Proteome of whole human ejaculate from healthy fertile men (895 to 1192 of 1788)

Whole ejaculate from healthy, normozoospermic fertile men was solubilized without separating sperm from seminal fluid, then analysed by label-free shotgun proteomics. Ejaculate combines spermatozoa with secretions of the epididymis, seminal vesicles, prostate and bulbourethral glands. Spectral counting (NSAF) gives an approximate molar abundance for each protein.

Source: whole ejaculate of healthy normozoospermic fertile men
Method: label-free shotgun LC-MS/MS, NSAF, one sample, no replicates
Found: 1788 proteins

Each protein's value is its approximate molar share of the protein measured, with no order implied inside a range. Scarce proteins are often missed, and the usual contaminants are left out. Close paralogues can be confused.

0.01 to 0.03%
Cullin-3 (A0A087WTG3_HUMAN) (A0A087WTG3)
L-lactate dehydrogenase (A0A087WUM2_HUMAN) (A0A087WUM2)
Syntaxin-binding protein 2 (A0A087WUN8_HUMAN) (A0A087WUN8)
IgGFc-binding protein (A0A087WUZ2_HUMAN) (A0A087WUZ2)
Flavoprotein subunit of complex II (A0A087X1I3_HUMAN) (A0A087X1I3)
Transketolase (A0A0B4J1R6_HUMAN) (A0A0B4J1R6)
Group XIIA secretory phospholipase A2 (A0A2R8Y3M9)
Alpha-1B-glycoprotein (A1BG) [P04217]
Cytoplasmic aconitate hydratase (ACO1) [P21399]
Actin-like protein 9 (ACTL9) [Q8TC94]
Disintegrin and metalloproteinase domain-containing protein 10 (ADAM10) [O14672]
Proteasomal ubiquitin receptor ADRM1 (ADRM1) [Q16186]
Agrin (A0A494C0G5_HUMAN) (AGRN) [A0A494C0G5]
Retinal dehydrogenase 2 (H0YMG7_HUMAN) (ALDH1A2) [H0YMG7]
Angiopoietin-4 (ANGPT4) [Q9Y264]
AP-1 complex subunit mu-2 (Fragment) (K7EJJ1_HUMAN) (AP1M2) [K7EJJ1]
AP complex subunit sigma (A0A2R8YGH5_HUMAN) (AP1S1) [A0A2R8YGH5]
Apolipoprotein A-IV (APOA4) [P06727]
Apolipoprotein E (APOE) [P02649]
Rho GTPase-activating protein 1 (ARHGAP1) [Q07960]
Actin-related protein 2/3 complex subunit 1A (ARPC1A) [Q92747]
Actin-related protein 2/3 complex subunit 3 (ARPC3) [O15145]
Actin-related protein 2/3 complex subunit 5 (ARPC5) [O15511]
Arrestin domain-containing protein 1 (ARRDC1) [Q8N5I2]
Ubiquitin-like-conjugating enzyme ATG3 (ATG3) [Q9NT62]
Bifunctional purine biosynthesis protein ATIC (ATIC) [P31939]
ATP synthase F(0) complex subunit e, mitochondrial (ATP5ME) [P56385]
ATP synthase peripheral stalk subunit b, mitochondrial (ATP5PB) [P24539]
V-type proton ATPase subunit S1 (Fragment) (A0A0C4DGX8_HUMAN) (ATP6AP1) [A0A0C4DGX8]
Vacuolar proton pump subunit B (C9JL73_HUMAN) (ATP6V1B1) [C9JL73]
Galactosylgalactosylxylosylprotein 3-beta-glucuronosyltransferase (G3V150_HUMAN) (B3GAT3) [G3V150]
BAG family molecular chaperone regulator 2 (BAG2) [O95816]
Apoptosis regulator BAX (BAX) [Q07812]
Bleomycin hydrolase (Fragment) (J3KSD8_HUMAN) (BLMH) [J3KSD8]
Protein BRICK1 (BRK1) [Q8WUW1]
BRO1 domain-containing protein BROX (BROX) [Q5VW32]
Complement component 1 Q subcomponent-binding protein, mitochondrial (C1QBP) [Q07021]
Complement C1q tumor necrosis factor-related protein 1 (C1QTNF1) [Q9BXJ1]
Complement C4-A (A0A0G2JPR0_HUMAN) (C4A) [A0A0G2JPR0]
Complement C4-B (Fragment) (A0A3B3ISA6_HUMAN) (C4B) [A0A3B3ISA6]
Complement component C9 (C9) [P02748]
Ran-specific GTPase-activating protein (Fragment) (C9JDM3_HUMAN) (C9JDM3)
Voltage-dependent calcium channel subunit alpha-2/delta-1 (CACNA2D1) [P54289]
Calcium/calmodulin-dependent protein kinase type IV (D6RCD6_HUMAN) (CAMK4) [D6RCD6]
Calpain-2 catalytic subunit (CAPN2) [P17655]
Carbonyl reductase [NADPH] 3 (CBR3) [O75828]
Calicin (CCIN) [Q13939]
CCN family member 3 (CCN3) [P48745]
CCN family member 5 (CCN5) [O76076]
CD109 antigen (CD109) [Q6YHK3]
Tetraspanin (E9PMR4_HUMAN) (CD151) [E9PMR4]
C3/C5 convertase (Fragment) (A0A0G2JH38_HUMAN) (CFB) [A0A0G2JH38]
Charged multivesicular body protein 3 (CHMP3) [Q9Y3E7]
Calmin (CLMN) [Q96JQ2]
Clathrin heavy chain 2 (A0A087WX41_HUMAN) (CLTCL1) [A0A087WX41]
Bifunctional coenzyme A synthase (COASY) [Q13057]
Collagen alpha-1(XVIII) chain (COL18A1) [P39060]
COMM domain-containing protein 9 (E9PJ95_HUMAN) (COMMD9) [E9PJ95]
Coatomer subunit beta (COPB1) [P53618]
Coatomer subunit gamma-1 (COPG1) [Q9Y678]
COP9 signalosome complex subunit 2 (B4DIH5_HUMAN) (COPS2) [B4DIH5]
COP9 signalosome complex subunit 4 (D6RAX7_HUMAN) (COPS4) [D6RAX7]
COP9 signalosome complex subunit 5 (COPS5) [Q92905]
Copine-3 (CPNE3) [O75131]
Cellular retinoic acid-binding protein 2 (CRABP2) [P29373]
Cartilage-associated protein (C9JP16_HUMAN) (CRTAP) [C9JP16]
Exportin-2 (CSE1L) [P55060]
Non-specific serine/threonine protein kinase (H3BNI9_HUMAN) (CSNK2A2) [H3BNI9]
Kita-kyushu lung cancer antigen 1 (CT83) [Q5H943]
Cathepsin C (A0A7I2V2Q8_HUMAN) (CTSC) [A0A7I2V2Q8]
Cathepsin G (CTSG) [P08311]
Cullin-3 (CUL3) [Q13618]
NADH-cytochrome b5 reductase 3 (CYB5R3) [P00387]
Cytochrome c1, heme protein, mitochondrial (CYC1) [P08574]
Mammalian ependymin-related protein 1 (D6RIH7_HUMAN) (D6RIH7)
Doublecortin domain-containing protein 2C (DCDC2C) [A8MYV0]
Dehydrogenase/reductase SDR family member 11 (DHRS11) [Q6UWP2]
Dihydrolipoyl dehydrogenase (E9PEX6_HUMAN) (DLD) [E9PEX6]
DnaJ homolog subfamily A member 2 (DNAJA2) [O60884]
DnaJ homolog subfamily A member 4 (DNAJA4) [Q8WW22]
DnaJ homolog subfamily B member 13 (DNAJB13) [P59910]
Aspartyl aminopeptidase (E5RIA4_HUMAN) (DNPEP) [E5RIA4]
Desmocollin-2 (DSC2) [Q02487]
Delta(3,5)-Delta(2,4)-dienoyl-CoA isomerase, mitochondrial (ECH1) [Q13011]
Enoyl-CoA delta isomerase 2 (A0A0C4DGA2_HUMAN) (ECI2) [A0A0C4DGA2]
EF-hand domain-containing protein D2 (EFHD2) [Q96C19]
Ephrin-A4 (EFNA4) [P52798]
EH domain-containing protein 4 (EHD4) [Q9H223]
Eukaryotic translation initiation factor 1 (K7EM18_HUMAN) (EIF1) [K7EM18]
Eukaryotic translation initiation factor 1A, Y-chromosomal (EIF1AY) [O14602]
Eukaryotic translation initiation factor 1b (EIF1B) [O60739]
Eukaryotic translation initiation factor 3 subunit K (A0A087WVB9_HUMAN) (EIF3K) [A0A087WVB9]
Eukaryotic translation initiation factor 3 subunit M (Fragment) (H0YCQ8_HUMAN) (EIF3M) [H0YCQ8]
Eukaryotic translation initiation factor 4H (A0A7I2V385_HUMAN) (EIF4H) [A0A7I2V385]
Nucleoside diphosphate phosphatase ENTPD5 (ENTPD5) [O75356]
Ergosterol biosynthetic protein 28 homolog (ERG28) [Q9UKR5]
ERI1 exoribonuclease 3 (Fragment) (H0Y4B0_HUMAN) (ERI3) [H0Y4B0]
Eukaryotic peptide chain release factor subunit 1 (B7Z7P8_HUMAN) (ETF1) [B7Z7P8]
Electron transfer flavoprotein subunit alpha, mitochondrial (Fragment) (H0YKF0_HUMAN) (ETFA) [H0YKF0]
Electron transfer flavoprotein subunit beta (ETFB) [P38117]
Dolichyl-diphosphooligosaccharide--protein glycosyltransferase subunit 2 (Fragment) (F2Z3K5_HUMAN) (F2Z3K5)
Fatty-acid amide hydrolase 1 (FAAH) [O00519]
Fumarylacetoacetase (FAH) [P16930]
Oxaloacetate tautomerase FAHD2B, mitochondrial (FAHD2B) [Q6P2I3]
Phenylalanine--tRNA ligase alpha subunit (K7ER00_HUMAN) (FARSA) [K7ER00]
40S ribosomal protein S30 (E9PR30_HUMAN) (FAU) [E9PR30]
Fructose-1,6-bisphosphatase isozyme 2 (FBP2) [O00757]
IgGFc-binding protein (FCGBP) [Q9Y6R7]
Farnesyl pyrophosphate synthase (Fragment) (A0A087WVN4_HUMAN) (FDPS) [A0A087WVN4]
Mitochondrial fission 1 protein (FIS1) [Q9Y3D6]
Galactose mutarotase (B8ZZ75_HUMAN) (GALM) [B8ZZ75]
Diadenosine tetraphosphate synthetase (A0A6Q8PGA8_HUMAN) (GARS1) [A0A6Q8PGA8]
Growth arrest-specific protein 6 (GAS6) [Q14393]
Lysosomal acid glucosylceramidase (GBA1) [P04062]
ATPase GET3 (GET3) [O43681]
Glutamine--fructose-6-phosphate aminotransferase [isomerizing] 2 (GFPT2) [O94808]
Gamma-glutamylaminecyclotransferase (GGACT) [Q9BVM4]
Geranylgeranyl pyrophosphate synthase (GGPS1) [O95749]
GDP-mannose 4,6 dehydratase (GMDS) [O60547]
Guanine nucleotide-binding protein G(o) subunit alpha (Fragment) (A0A1W2PP38_HUMAN) (GNAO1) [A0A1W2PP38]
Guanine nucleotide-binding protein G(q) subunit alpha (GNAQ) [P50148]
Guanine nucleotide-binding protein subunit beta-4 (A0A6Q8PFW8_HUMAN) (GNB4) [A0A6Q8PFW8]
Guanine nucleotide-binding protein G(I)/G(S)/G(O) subunit gamma-4 (GNG4) [P50150]
Glycine N-methyltransferase (GNMT) [Q14749]
Glucosamine 6-phosphate N-acetyltransferase (Fragment) (G3V4W4_HUMAN) (GNPNAT1) [G3V4W4]
Pancreatic secretory granule membrane major glycoprotein GP2 (GP2) [P55259]
Glutathione peroxidase (Fragment) (H0YC19_HUMAN) (GPX3) [H0YC19]
Glycogen synthase kinase-3 alpha (Fragment) (A0A7I2YQM8_HUMAN) (GSK3A) [A0A7I2YQM8]
Glutathione S-transferase A3 (GSTA3) [Q16772]
Beta-glucuronidase (GUSB) [P08236]
Hemoglobin subunit epsilon (HBE1) [P02100]
Hemoglobin subunit gamma-1 (HBG1) [P69891]
Adenosine 5'-monophosphoramidase HINT3 (HINT3) [Q9NQE9]
High mobility group protein B4 (HMGB4) [Q8WW32]
Putative heat shock protein HSP 90-beta 4 (HSP90AB4P) [Q58FF6]
Heat shock 70 kDa protein 6 (HSPA6) [P17066]
Putative heat shock 70 kDa protein 7 (HSPA7) [P48741]
Heat shock protein 105 kDa (HSPH1) [Q92598]
Alpha-L-iduronidase (IDUA) [P35475]
Insulin-like growth factor-binding protein 5 (Fragment) (C9JXX4_HUMAN) (IGFBP5) [C9JXX4]
Immunoglobulin heavy variable 3-43 (IGHV3-43) [A0A0B4J1X8]
Immunoglobulin heavy variable 3/OR16-10 (non-functional) (Fragment) (A0A075B7F0_HUMAN) (IGHV3OR16-10) [A0A075B7F0]
Immunoglobulin lambda variable 3-21 (IGLV3-21) [P80748]
Inositol-3-phosphate synthase 1 (ISYNA1) [Q9NPH2]
Inosine triphosphate pyrophosphatase (ITPA) [Q9BY32]
Bifunctional peptidase and (3S)-lysyl hydroxylase JMJD7 (B5MC20_HUMAN) (JMJD7) [B5MC20]
Lysine--tRNA ligase (KARS1) [Q15046]
Ragulator complex protein LAMTOR3 (LAMTOR3) [Q9UHA4]
L-lactate dehydrogenase A-like 6B (LDHAL6B) [Q9BYZ2]
Phospholysine phosphohistidine inorganic pyrophosphate phosphatase (LHPP) [Q9H008]
Protein ERGIC-53 (LMAN1) [P49257]
U6 snRNA-associated Sm-like protein LSm2 (LSM2) [Q9Y333]
U6 snRNA-associated Sm-like protein LSm8 (Fragment) (C9JNV3_HUMAN) (LSM8) [C9JNV3]
Lipolysis-stimulated lipoprotein receptor (LSR) [Q86X29]
Leukotriene A-4 hydrolase (LTA4H) [P09960]
Latexin (LXN) [Q9BS40]
Lymphocyte antigen 6L (LY6L) [H3BQJ8]
Acyl-protein thioesterase 2 (LYPLA2) [O95372]
Lysozyme-like protein 1 (LYZL1) [Q6UWQ5]
Dual specificity mitogen-activated protein kinase kinase 4 (MAP2K4) [P45985]
Methionine adenosyltransferase 2 subunit beta (MAT2B) [Q9NZL9]
Malignant T-cell-amplified sequence 2 (MCTS2) [A0A3B3IRV3]
Alpha-1,3-mannosyl-glycoprotein 2-beta-N-acetylglucosaminyltransferase (MGAT1) [P26572]
Glutathione S-transferase 3, mitochondrial (MGST3) [O14880]
Mucin-1 (Fragment) (A0A087WVJ0_HUMAN) (MUC1) [A0A087WVJ0]
Multivesicular body subunit 12A (Fragment) (E9PLL0_HUMAN) (MVB12A) [E9PLL0]
Diphosphomevalonate decarboxylase (MVD) [P53602]
Myosin-9 (MYH9) [P35579]
Alpha-N-acetylgalactosaminidase (NAGA) [P17050]
Alpha-N-acetylglucosaminidase (NAGLU) [P54802]
Nucleosome assembly protein 1-like 4 (Fragment) (H0YCI4_HUMAN) (NAP1L4) [H0YCI4]
Gamma-soluble NSF attachment protein (NAPG) [Q99747]
Arylamine N-acetyltransferase (F5H5R8_HUMAN) (NAT1) [F5H5R8]
NADH dehydrogenase [ubiquinone] 1 alpha subcomplex subunit 8 (NDUFA8) [P51970]
NADH dehydrogenase [ubiquinone] iron-sulfur protein 3, mitochondrial (NDUFS3) [O75489]
Protein Niban 1 (NIBAN1) [Q9BZQ8]
Nucleoside diphosphate kinase homolog 5 (NME5) [P56597]
Nucleoside diphosphate kinase homolog 7 (NME7) [Q9Y5B8]
NSFL1 cofactor p47 (NSFL1C) [Q9UNZ2]
Obg-like ATPase 1 (J3KQ32_HUMAN) (OLA1) [J3KQ32]
Osteoclast-stimulating factor 1 (OSTF1) [Q92882]
Protein disulfide-isomerase (A0A499FI48_HUMAN) (PDIA4) [A0A499FI48]
PDZ and LIM domain protein 5 (PDLIM5) [Q96HC4]
Peroxisomal membrane protein 11C (PEX11G) [Q96HA9]
Prefoldin subunit 4 (E9PQY2_HUMAN) (PFDN4) [E9PQY2]
Prefoldin subunit 5 (A0A7I2V5H9_HUMAN) (PFDN5) [A0A7I2V5H9]
Phosphoglucomutase-1 (A0A3B3ITK7_HUMAN) (PGM1) [A0A3B3ITK7]
Membrane-associated progesterone receptor component 2 (PGRMC2) [O15173]
Multifunctional procollagen lysine hydroxylase and glycosyltransferase LH3 (PLOD3) [O60568]
Myelin proteolipid protein (PLP1) [P60201]
Phosphomannomutase (H3BR08_HUMAN) (PMM2) [H3BR08]
Serine/threonine-protein phosphatase 2A 65 kDa regulatory subunit A beta isoform (PPP2R1B) [P30154]
Serine/threonine-protein phosphatase (E7ETC2_HUMAN) (PPP3CA) [E7ETC2]
Thioredoxin-dependent peroxide reductase, mitochondrial (PRDX3) [P30048]
cAMP-dependent protein kinase type II-beta regulatory subunit (PRKAR2B) [P31323]
Serine protease 58 (PRSS58) [Q8IYP2]
Phosphoribosyltransferase domain-containing protein 1 (PRTFDC1) [Q9NRG1]
Peroxiredoxin-like 2A (PRXL2A) [Q9BRX8]
26S proteasome non-ATPase regulatory subunit 14 (PSMD14) [O00487]
26S proteasome non-ATPase regulatory subunit 2 (PSMD2) [Q13200]
Proteasome assembly chaperone 1 (PSMG1) [O95456]
PTGES3L-AARSD1 readthrough (B3KSP9_HUMAN) (PTGES3L-AARSD1) [B3KSP9]
Receptor-type tyrosine-protein phosphatase S (PTPRS) [Q13332]
Putative peptidyl-tRNA hydrolase PTRHD1 (PTRHD1) [Q6GMV3]
Pyrroline-5-carboxylate reductase (A0A0A0MQS1_HUMAN) (PYCR3) [A0A0A0MQS1]
Queuosine 5'-phosphate N-glycosylase/hydrolase (QNG1) [Q5T6V5]
Ras-related protein Rab-23 (RAB23) [Q9ULC3]
Ras-related protein Rab-43 (RAB43) [Q86YS6]
Ras-related protein Rab-4A (RAB4A) [P20338]
Ras-related protein Rab-6C (RAB6C) [Q9H0N0]
UV excision repair protein RAD23 homolog B (RAD23B) [P54727]
Ran guanine nucleotide release factor (RANGRF) [Q9HD47]
Chemerin (Fragment) (C9J8S2_HUMAN) (RARRES2) [C9J8S2]
Arginine--tRNA ligase, cytoplasmic (RARS1) [P54136]
Reticulocalbin-1 (RCN1) [Q15293]
Oligoribonuclease, mitochondrial (H0YG54_HUMAN) (REXO2) [H0YG54]
Probable inactive ribonuclease-like protein 13 (RNASE13) [Q5GAN3]
Ropporin-1-like protein (ROPN1L) [Q96C74]
Ribosomal protein uL16-like (RPL10L) [Q96L21]
60S ribosomal protein L3 (G5E9G0_HUMAN) (RPL3) [G5E9G0]
60S ribosomal protein L31 (B7Z4C8_HUMAN) (RPL31) [B7Z4C8]
60S ribosomal protein L35 (F2Z388_HUMAN) (RPL35) [F2Z388]
Dolichyl-diphosphooligosaccharide--protein glycosyltransferase subunit 2 (RPN2) [P04844]
Putative ribosomal protein eS26-like (RPS26P11) [Q5JNZ5]
RNA transcription, translation and transport factor protein (RTRAF) [Q9Y224]
Protein S100-A12 (S100A12) [P80511]
Serine--tRNA ligase, cytoplasmic (SARS1) [P49591]
Ribosome maturation protein SBDS (F8WE72_HUMAN) (SBDS) [F8WE72]
Stromal cell-derived factor 2-like protein 1 (SDF2L1) [Q9HCN8]
Pigment epithelium-derived factor (SERPINF1) [P36955]
Secreted frizzled-related protein 5 (SFRP5) [Q5T4F7]
Adapter SH3BGRL (SH3BGRL) [O75368]
Serine hydroxymethyltransferase, cytosolic (SHMT1) [P34896]
ADP/ATP translocase 1 (SLC25A4) [P12235]
ADP/ATP translocase 3 (SLC25A6) [P12236]
Solute carrier family 2, facilitated glucose transporter member 14 (Fragment) (F5GXP8_HUMAN) (SLC2A14) [F5GXP8]
Solute carrier family 2, facilitated glucose transporter member 3 (SLC2A3) [P11169]
Solute carrier family 2, facilitated glucose transporter member 5 (SLC2A5) [P22732]
Cyclic GMP-AMP phosphodiesterase SMPDL3A (SMPDL3A) [Q92484]
Small nuclear ribonucleoprotein Sm D3 (SNRPD3) [P62318]
Spermatogenesis-associated protein 33 (J3KRC8_HUMAN) (SPATA33) [J3KRC8]
Signal peptidase complex subunit 2 (E9PI68_HUMAN) (SPCS2) [E9PI68]
Signal peptidase complex subunit 3 (SPCS3) [P61009]
Kunitz-type protease inhibitor 4 (SPINT4) [Q6UDR6]
Sperm-associated microtubule inner protein 5 (SPMIP5) [Q8WW14]
Sparc/osteonectin, cwcv and kazal-like domains proteoglycan (Testican) 3, isoform CRA_b (A0A0A0MTJ2_HUMAN) (SPOCK3) [A0A0A0MTJ2]
Proto-oncogene tyrosine-protein kinase Src (SRC) [P12931]
STE20/SPS1-related proline-alanine-rich protein kinase (STK39) [Q9UEW8]
Syntaxin-12 (STX12) [Q86Y82]
Succinate--CoA ligase [ADP/GDP-forming] subunit alpha, mitochondrial (SUCLG1) [P53597]
Protein SGT1 homolog (SUGT1) [Q9Y2Z0]
Small VCP/p97-interacting protein (SVIP) [Q8NHG7]
Synaptojanin-2-binding protein (SYNJ2BP) [P57105]
Synaptotagmin-like protein 4 (SYTL4) [Q96C24]
Tektin-3 (TEKT3) [Q9BXF9]
Tektin-4 (TEKT4) [Q8WW24]
Tektin-5 (TEKT5) [Q96M29]
Testis-expressed protein 44 (TEX44) [Q53QW1]
Thrombospondin-1 (THBS1) [P07996]
Metalloproteinase inhibitor 4 (TIMP4) [Q99727]
Transmembrane emp24 domain-containing protein 9 (TMED9) [Q9BVK6]
Transmembrane protein 239 (TMEM239) [Q8WW34]
Sigma intracellular receptor 2 (J3KT68_HUMAN) (TMEM97) [J3KT68]
Tumor necrosis factor ligand superfamily member 13 (TNFSF13) [O75888]
Torsin-2A (TOR2A) [Q5JU69]
Thiopurine S-methyltransferase (TPMT) [P51580]
Multifunctional methyltransferase subunit TRM112-like protein (TRMT112) [Q9UI30]
Tetraspanin-6 (TSPAN6) [O43657]
Testis-specific serine/threonine-protein kinase 6 (TSSK6) [Q9BXA6]
Tubulin--tyrosine ligase-like protein 12 (TTLL12) [Q14166]
Elongation factor Tu, mitochondrial (TUFM) [P49411]
Thioredoxin domain-containing protein 16 (TXNDC16) [Q9P2K2]
Cytochrome b-c1 complex subunit 7 (UQCRB) [P14927]
Cytochrome b-c1 complex subunit Rieske, mitochondrial (UQCRFS1) [P47985]
Ubiquitin carboxyl-terminal hydrolase 5 (USP5) [P45974]
UDP-glucuronate decarboxylase (Fragment) (A0A6Q8PGM4_HUMAN) (UXS1) [A0A6Q8PGM4]
Vesicle-associated membrane protein 8 (B8ZZT4_HUMAN) (VAMP8) [B8ZZT4]
Valine--tRNA ligase (Fragment) (A0A140T936_HUMAN) (VARS1) [A0A140T936]
Vitamin-K-epoxide reductase (warfarin-sensitive) (A0A3B3ISV4_HUMAN) (VKORC1L1) [A0A3B3ISV4]
Vacuolar protein sorting-associated protein 35 (VPS35) [Q96QK1]
Vacuolar protein sorting-associated protein 37C (VPS37C) [A5D8V6]
Vacuolar protein sorting-associated protein 4B (VPS4B) [O75351]
Methylosome protein WDR77 (WDR77) [Q9BQA1]
WAP four-disulfide core domain protein 13 (WFDC13) [Q8IUB5]
Xaa-Pro aminopeptidase 1 (Q5T6H7_HUMAN) (XPNPEP1) [Q5T6H7]

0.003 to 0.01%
Glypican-6 (A0A087WT82_HUMAN) (A0A087WT82)
Alpha-2-macroglobulin (A2M) [P01023]
V-type proton ATPase subunit D (G3V2S6_HUMAN) (ATP6V1D) [G3V2S6]
COP9 signalosome complex subunit 3 (COPS3) [Q9UNS2]
Deoxyribonuclease-1-like 2 (Fragment) (H3BPU8_HUMAN) (DNASE1L2) [H3BPU8]
Ephrin-A1 (EFNA1) [P20827]
Atrial natriuretic peptide receptor 3 (NPR3) [P17342]
N-terminal Xaa-Pro-Lys N-methyltransferase 1 (NTMT1) [Q9BV86]
Protein phosphatase methylesterase 1 (PPME1) [Q9Y570]
TPT1-like protein (Q56UQ5)
Ras-related protein Rab-41 (RAB41) [Q5JT25]
Reticulocalbin-2 (Fragment) (H0YL43_HUMAN) (RCN2) [H0YL43]
Organic anion transporter 7 (SLC22A9) [Q8IVM8]